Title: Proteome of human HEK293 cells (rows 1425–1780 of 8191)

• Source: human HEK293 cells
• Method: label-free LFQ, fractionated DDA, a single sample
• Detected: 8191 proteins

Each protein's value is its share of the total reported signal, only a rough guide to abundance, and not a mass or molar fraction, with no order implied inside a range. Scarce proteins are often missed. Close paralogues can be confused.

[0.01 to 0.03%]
Gene name	Protein name
AAMP	Angio-associated migratory cell protein
ACAA2	3-ketoacyl-CoA thiolase, mitochondrial
ACBD3	Golgi resident protein GCP60
ACSL3	Fatty acid CoA ligase Acsl3
AHCTF1	Protein ELYS
AKAP9	A-kinase anchor protein 9
AKR1C2	Aldo-keto reductase family 1 member C2
ALDH2	Aldehyde dehydrogenase, mitochondrial
ANXA4	Annexin A4
AP2A2	AP-2 complex subunit alpha-2
AQR	RNA helicase aquarius
ARHGEF2	Rho guanine nucleotide exchange factor 2
ARID1A	AT-rich interactive domain-containing protein 1A
ARPC5	Actin-related protein 2/3 complex subunit 5
ATP2B1	Plasma membrane calcium-transporting ATPase 1
ATP6V1C1	V-type proton ATPase subunit C 1
BCAS2	Pre-mRNA-splicing factor SPF27
BCCIP	BRCA2 and CDKN1A-interacting protein
CAPN1	Calpain-1 catalytic subunit
CARM1	Histone-arginine methyltransferase CARM1
CAST	Calpastatin
CCDC86	Coiled-coil domain-containing protein 86
CDC42BPA	Serine/threonine-protein kinase MRCK alpha
CELF1	CUGBP Elav-like family member 1
CENPF	Centromere protein F
CEP170	Centrosomal protein of 170 kDa
CHMP4B	Charged multivesicular body protein 4b
CIRBP	Cold-inducible RNA-binding protein
CLNS1A	Methylosome subunit pICln
CLTB	Clathrin light chain B
CNP	2',3'-cyclic-nucleotide 3'-phosphodiesterase
CNTRL	Centriolin
COPS3	COP9 signalosome complex subunit 3
COPZ1	Coatomer subunit zeta-1
COX6C	Cytochrome c oxidase subunit 6C
CPSF1	Cleavage and polyadenylation specificity factor subunit 1
CPSF2	Cleavage and polyadenylation specificity factor subunit 2
CPSF3	Cleavage and polyadenylation specificity factor subunit 3
CSTF1	Cleavage stimulation factor subunit 1
CSTF3	Cleavage stimulation factor subunit 3
CYB5A	Cytochrome b5
CYRIB	CYFIP-related Rac1 interactor B
CZIB	CXXC motif containing zinc binding protein
DAP3	Small ribosomal subunit protein mS29
DAZAP1/MEF2D fusion	DAZAP1/MEF2D fusion protein
DDX20	Probable ATP-dependent RNA helicase DDX20
DDX24	ATP-dependent RNA helicase DDX24
DNAJC9	DnaJ homolog subfamily C member 9
DPY30	Protein dpy-30 homolog
DRG2	Developmentally-regulated GTP-binding protein 2
DST	Dystonin
DYNLRB1	Dynein light chain roadblock-type 1
EHD1	EH domain-containing protein 1
EHD4	EH domain-containing protein 4
EIF2B3	Translation initiation factor eIF2B subunit gamma
EIF2B4	Translation initiation factor eIF2B subunit delta
EIF4EBP1	Eukaryotic translation initiation factor 4E-binding protein 1
EMC1	ER membrane protein complex subunit 1
EPHX1	Epoxide hydrolase 1
EPS15L1	Epidermal growth factor receptor substrate 15-like 1
ERLIN2	Erlin-2
EXOSC4	Exosome complex component RRP41
FAM162A	Protein FAM162A
FLII	Protein flightless-1 homolog
FLOT1	Flotillin-1
GATAD2B	Transcriptional repressor p66-beta
GEMIN4	Gem (Nuclear organelle) associated protein 4
GNAI2	Guanine nucleotide-binding protein G(i) subunit alpha-2
GPKOW	G-patch domain and KOW motifs-containing protein
GPS1	COP9 signalosome complex subunit 1
GTF2F2	General transcription factor IIF subunit 2
GTF3C4	General transcription factor 3C polypeptide 4
H0YC42	Tumor protein D52
HACD3	Very-long-chain (3R)-3-hydroxyacyl-CoA dehydratase 3
HCCS	Holocytochrome c-type synthase
HDGFL2	Hepatoma-derived growth factor-related protein 2
HMGN5	High mobility group nucleosome-binding domain-containing protein 5
HNRNPLL	Heterogeneous nuclear ribonucleoprotein L-like
IDH2	Isocitrate dehydrogenase [NADP], mitochondrial
ITPA	Inosine triphosphate pyrophosphatase
KIFBP	KIF-binding protein
KRT9	Keratin, type I cytoskeletal 9
LANCL1	Glutathione S-transferase LANCL1
LAS1L	Ribosomal biogenesis protein LAS1L
LSM2	U6 snRNA-associated Sm-like protein LSm2
LSM4	U6 snRNA-associated Sm-like protein LSm4
MAD2L1	Mitotic spindle assembly checkpoint protein MAD2A
MAP2K2	Dual specificity mitogen-activated protein kinase kinase 2
MAPK3	Mitogen-activated protein kinase 3
MESD	LRP chaperone MESD
METAP2	Methionine aminopeptidase 2
MLEC	Malectin
MMS19	MMS19 nucleotide excision repair protein homolog
MPHOSPH10	U3 small nucleolar ribonucleoprotein protein MPP10
MRI1	Methylthioribose-1-phosphate isomerase
MRPL37	Large ribosomal subunit protein mL37
MRPL39	Large ribosomal subunit protein mL39
MRPS23	Small ribosomal subunit protein mS23
MRPS5	Small ribosomal subunit protein uS5m
MRPS9	Small ribosomal subunit protein uS9m
MYDGF	Myeloid-derived growth factor
NAA25	N-alpha-acetyltransferase 25, NatB auxiliary subunit
NAXE	NAD(P)H-hydrate epimerase
NCKAP1	Nck-associated protein 1
NDUFA13	NADH dehydrogenase [ubiquinone] 1 alpha subcomplex subunit 13
NDUFA5	NADH dehydrogenase [ubiquinone] 1 alpha subcomplex subunit 5
NDUFA8	NADH dehydrogenase [ubiquinone] 1 alpha subcomplex subunit 8
NDUFAF2	NADH dehydrogenase [ubiquinone] 1 alpha subcomplex assembly factor 2
NEDD8-MDP1	Magnesium-dependent phosphatase 1
NEK9	Serine/threonine-protein kinase Nek9
NIBAN2	Protein Niban 2
NIT2	Omega-amidase NIT2
NTPCR	Cancer-related nucleoside-triphosphatase
NUCB1	Nucleobindin-1
NUCB2	Nucleobindin-2
NUP210	Nuclear pore membrane glycoprotein 210
NUP85	Nuclear pore complex protein Nup85
OCIAD1	OCIA domain-containing protein 1
OGFR	OGFR protein
OSBP	Oxysterol-binding protein 1
P3H1	Prolyl 3-hydroxylase 1
P4HA1	Prolyl 4-hydroxylase subunit alpha-1
PAPOLA	Poly(A) polymerase alpha
PAPSS1	Bifunctional 3'-phosphoadenosine 5'-phosphosulfate synthase 1
PCK2	Phosphoenolpyruvate carboxykinase [GTP], mitochondrial
PDCD6	Programmed cell death protein 6
PDE12	2',5'-phosphodiesterase 12
PDXDC1	Pyridoxal-dependent decarboxylase domain-containing protein 1
PFN2	Profilin
PGP	Glycerol-3-phosphate phosphatase
PHF6	PHD finger protein 6
PHIP	PH-interacting protein
PLCG1	Phosphoinositide phospholipase C
PLS1	Plastin-1
PLXNB2	Plexin-B2
POLA1	DNA polymerase alpha catalytic subunit
POLDIP2	Polymerase delta-interacting protein 2
POLDIP3	Polymerase delta-interacting protein 3
POLR1C	DNA-directed RNA polymerases I and III subunit RPAC1
PPIE	Peptidyl-prolyl cis-trans isomerase E
PPIF	Peptidyl-prolyl cis-trans isomerase F, mitochondrial
PPME1	Protein phosphatase methylesterase 1
PPP1R8	Nuclear inhibitor of protein phosphatase 1
PPP2R5D	Serine/threonine-protein phosphatase 2A 56 kDa regulatory subunit delta isoform
PRIM1	DNA primase small subunit
PRKAR1A	cAMP-dependent protein kinase type I-alpha regulatory subunit
PRPSAP2	Phosphoribosyl pyrophosphate synthase-associated protein 2
PSMD14	26S proteasome non-ATPase regulatory subunit 14
PTGFRN	Prostaglandin F2 receptor negative regulator
PUM3	Pumilio homolog 3
PWP2	Periodic tryptophan protein 2 homolog
QKI	KH domain-containing RNA-binding protein QKI
RAB1A	Ras-related protein Rab-1A
RAB3GAP1	Rab3 GTPase-activating protein catalytic subunit
RAB3GAP2	Rab3 GTPase-activating protein non-catalytic subunit
RABL6	Rab-like protein 6
RAP1GDS1	Rap1 GTPase-GDP dissociation stimulator 1
RBM26	RNA-binding protein 26
RFC3	Replication factor C subunit 3
RPAP3	RNA polymerase II-associated protein 3
RPL7L1	Ribosomal protein uL30-like
RPRD1B	Regulation of nuclear pre-mRNA domain-containing protein 1B
RPS10	Small ribosomal subunit protein eS10
SACM1L	Phosphatidylinositol-3-phosphatase SAC1
SAP18	Histone deacetylase complex subunit SAP18
SCRIB	Protein scribble homolog
SEC61B	Protein transport protein Sec61 subunit beta
SIN3A	Paired amphipathic helix protein Sin3a
SKIC8	Superkiller complex protein 8
SMARCD2	SWI/SNF-related matrix-associated actin-dependent regulator of chromatin subfamily D member 2
SMU1	WD40 repeat-containing protein SMU1
SNRPF	Small nuclear ribonucleoprotein F
SNX27	Sorting nexin-27
SNX5	Sorting nexin-5
SPTBN2	Spectrin beta chain, non-erythrocytic 2
SRRM1	Serine/arginine repetitive matrix protein 1
STAT1	Signal transducer and activator of transcription 1-alpha/beta
STRBP	Spermatid perinuclear RNA-binding protein
STRN	Striatin
SUCLA2	Succinyl-CoA ligase subunit beta
SUPV3L1	ATP-dependent RNA helicase SUPV3L1, mitochondrial
SYMPK	Symplekin
SYNE1	Nesprin-1
TEX10	Testis-expressed protein 10
TIPRL	TIP41-like protein
TMOD3	Tropomodulin-3
TP53BP1	TP53-binding protein 1
TPX2	Targeting protein for Xklp2
TRA2A	Transformer-2 protein homolog alpha
TRIM33	E3 ubiquitin-protein ligase TRIM33
TRMT1	tRNA (guanine(26)-N(2))-dimethyltransferase
TRMT112	Multifunctional methyltransferase subunit TRM112-like protein
TRRAP	Transformation/transcription domain associated protein
TUBGCP3	Gamma-tubulin complex component 3
TWF1	Twinfilin-1
TXNDC12	Thioredoxin domain-containing protein 12
UBA3	NEDD8-activating enzyme E1 catalytic subunit
UBE2S	Ubiquitin-conjugating enzyme E2 S
UBE2T	Ubiquitin-conjugating enzyme E2 T
UBQLN4	Ubiquilin-4
UFL1	E3 UFM1-protein ligase 1
USP39	Ubiquitin carboxyl-terminal hydrolase 39
UTP15	U3 small nucleolar RNA-associated protein 15 homolog
VAPB	Vesicle-associated membrane protein-associated protein B/C
VPS4B	Vacuolar protein sorting-associated protein 4B
VTA1	Vacuolar protein sorting-associated protein VTA1 homolog
WDR5	WD repeat-containing protein 5
WDR82	WD repeat-containing protein 82
ZC3H14	Zinc finger CCCH domain-containing protein 14
ZPR1	Zinc finger protein ZPR1
ZYX	Zyxin

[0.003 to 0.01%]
Symbol	Description
A0A140VKE1	UTP--glucose-1-phosphate uridylyltransferase
AAAS	Aladin
ADD1	Alpha-adducin
ADD3	Gamma-adducin
AMPD2	AMP deaminase 2
ANKHD1	Ankyrin repeat and KH domain-containing protein 1
AP2M1	AP-2 complex subunit mu
ARMC6	Armadillo repeat-containing protein 6
ARPC3	Actin-related protein 2/3 complex subunit 3
ATP5PF	ATP synthase peripheral stalk subunit F6, mitochondrial
B4DUT2	Protein KRI1 homolog
BAG3	BAG family molecular chaperone regulator 3
BOD1L1	Biorientation of chromosomes in cell division protein 1-like 1
C6orf11	WD repeat-containing protein 46
CAPNS1	Calpain small subunit 1
CD2AP	CD2-associated protein
CDC73	Parafibromin
CDK2	Cyclin-dependent kinase 2
CHD1	Chromodomain-helicase-DNA-binding protein 1
CIAPIN1	Anamorsin
CISD2	CDGSH iron-sulfur domain-containing protein 2
CLASP2	CLIP-associating protein 1
CLPB	Mitochondrial disaggregase
COPS5	COP9 signalosome complex subunit 5
CORO1B	Coronin-1B
CORO7	Coronin-7
CSTF2	Cleavage stimulation factor subunit 2
CTNNBL1	Beta-catenin-like protein 1
CYB5R1	NADH-cytochrome b5 reductase 1
DARS2	Aspartate--tRNA ligase, mitochondrial
DDX41	Probable ATP-dependent RNA helicase DDX41
DLG1	Disks large homolog 1
DNAJA3	DnaJ homolog subfamily A member 3, mitochondrial
DNPH1	5-hydroxymethyl-dUMP N-hydrolase
EIF2AK2	Interferon-induced, double-stranded RNA-activated protein kinase
EIF2B1	Translation initiation factor eIF2B subunit alpha
EMG1	Ribosomal RNA small subunit methyltransferase NEP1
EPS15	Epidermal growth factor receptor substrate 15
EXOSC7	Exosome complex component RRP42
FAF2	FAS-associated factor 2
FBLL1	RNA 2'-O-methyltransferase FBLL1
FERMT2	Fermitin family homolog 2
GAR1	H/ACA ribonucleoprotein complex subunit 1
GATAD2A	Transcriptional repressor p66-alpha
GGCT	Gamma-glutamylcyclotransferase
GIPC1	PDZ domain-containing protein GIPC1
GNB1	Guanine nucleotide-binding protein G(I)/G(S)/G(T) subunit beta-1
GOPC	Golgi-associated PDZ and coiled-coil motif-containing protein
GPD2	Glycerol-3-phosphate dehydrogenase, mitochondrial
HDDC2	5'-deoxynucleotidase HDDC2
HEXA	Beta-hexosaminidase subunit alpha
HEXB	Beta-hexosaminidase subunit beta
HLTF	Helicase-like transcription factor
HMBS	Porphobilinogen deaminase
HNRNPH2	Heterogeneous nuclear ribonucleoprotein H2
IPO11	Importin-11
KDM1A	Lysine-specific histone demethylase 1A
KIF2C	Kinesin-like protein KIF2C
KLC2	Kinesin light chain 2
KPNA3	Importin subunit alpha-4
KRT10	Keratin, type I cytoskeletal 10
LARP7	La-related protein 7
LASP1	LIM and SH3 domain protein 1
LRATD2	Protein LRATD2
MANF	Mesencephalic astrocyte-derived neurotrophic factor
ME2	NAD-dependent malic enzyme, mitochondrial
MMUT	Methylmalonyl-CoA mutase, mitochondrial
MPI	Mannose-6-phosphate isomerase
MRPL38	Large ribosomal subunit protein mL38
MTOR	Serine/threonine-protein kinase mTOR
MYO1D	Unconventional myosin-Id
NDUFAB1	Acyl carrier protein, mitochondrial
NDUFB10	NADH dehydrogenase [ubiquinone] 1 beta subcomplex subunit 10
NELFA	Negative elongation factor A
NENF	Neudesin
NHP2	H/ACA ribonucleoprotein complex subunit 2
NOSIP	Nitric oxide synthase-interacting protein
NUP188	Nucleoporin NUP188
NVL	Nuclear valosin-containing protein-like
OGDH	2-oxoglutarate dehydrogenase complex component E1
PACSIN3	Protein kinase C and casein kinase substrate in neurons protein 3
PBDC1	Protein PBDC1
PBK	Lymphokine-activated killer T-cell-originated protein kinase
PCM1	PCM1 protein
PDHX	Pyruvate dehydrogenase protein X component, mitochondrial
PECI	Enoyl-CoA delta isomerase 2
PFDN1	Prefoldin subunit 1
PGLS	6-phosphogluconolactonase
PHF3	PHD finger protein 3
PLIN3	Perilipin-3
PLOD2	Procollagen-lysine,2-oxoglutarate 5-dioxygenase 2
PLP2	Proteolipid protein 2
POGZ	Pogo transposable element with ZNF domain
POLR2E	DNA-directed RNA polymerases I, II, and III subunit RPABC1
PPP1R12A	Protein phosphatase 1 regulatory subunit 12A
PPP3CA	Protein phosphatase 3 catalytic subunit alpha
PPT1	Palmitoyl-protein thioesterase 1
PRIM2	DNA primase large subunit
PRPF31	U4/U6 small nuclear ribonucleoprotein Prp31
PSME2	Proteasome activator complex subunit 2
PTPA	Serine/threonine-protein phosphatase 2A activator
PTPN1	Tyrosine-protein phosphatase non-receptor type 1
PTPRF	Receptor-type tyrosine-protein phosphatase F
Q96DP0	cDNA FLJ31479 fis, clone NT2NE2001634, moderately similar to NADH-UBIQUINONE OXIDOREDUCTASE 9 KD SUBUNIT
RNF20	E3 ubiquitin-protein ligase BRE1A
RNF40	E3 ubiquitin-protein ligase BRE1B
RRP9	U3 small nucleolar RNA-interacting protein 2
SCAF4	SR-related and CTD-associated factor 4
SCAMP3	Secretory carrier-associated membrane protein 3
SCFD1	Sec1 family domain-containing protein 1
SCO1	Protein SCO1 homolog, mitochondrial
SCYL1	N-terminal kinase-like protein
SKIV2L	Superkiller complex protein 2
SLC25A11	Mitochondrial 2-oxoglutarate/malate carrier protein
SLC4A1AP	Kanadaptin
SMARCE1	SWI/SNF-related matrix-associated actin-dependent regulator of chromatin subfamily E member 1
SSR4	Translocon-associated protein subunit delta
SURF6	Surfeit locus protein 6
TBC1D4	TBC1 domain family member 4
TBCD	Tubulin-specific chaperone D
TBCE	Tubulin-specific chaperone E
THOC1	THO complex subunit 1
THUMPD1	THUMP domain-containing protein 1
TM9SF3	Transmembrane 9 superfamily member 3
TMED2	Transmembrane emp24 domain-containing protein 2
TMED5	Transmembrane emp24 domain-containing protein 5
TMEM33	Transmembrane protein 33
TMX3	Protein disulfide-isomerase TMX3
TNKS1BP1	182 kDa tankyrase-1-binding protein
TPM1	
TRIM25	E3 ubiquitin/ISG15 ligase TRIM25
TSNAX	Translin-associated protein X
TSPO	Translocator protein
TUBA1C	Tubulin alpha-1C chain
TUBGCP2	Gamma-tubulin complex component 2
USP15	Ubiquitin carboxyl-terminal hydrolase 15
UTP4	U3 small nucleolar RNA-associated protein 4 homolog
WAPL	Wings apart-like protein homolog
WNK1	Serine/threonine-protein kinase WNK1
XAB2	Pre-mRNA-splicing factor SYF1
XPNPEP1	Xaa-Pro aminopeptidase 1
YKT6	Synaptobrevin homolog YKT6
ZC3H11A	Zinc finger CCCH domain-containing protein 11A
ZMYM4	Zinc finger MYM-type protein 4
ZNRD2	Protein ZNRD2